Brinp3 (BMP/retinoic acid-inducible neural-specific protein 3) in Mus musculus [Q499E0]

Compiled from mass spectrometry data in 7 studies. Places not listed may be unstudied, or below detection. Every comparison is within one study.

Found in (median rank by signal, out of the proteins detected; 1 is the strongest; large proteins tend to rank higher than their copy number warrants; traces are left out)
- hippocampus: rank 4500 of 7200 (2 studies, 4300 to 4800)
- cerebral cortex: rank 4800 of 7200 (3 studies, 3700 to 5900)
- striatum: rank 5100 of 7800 (1 study)
- thalamus: rank 5700 of 8800 (1 study)
- brain: rank 6300 of 9400 (1 study)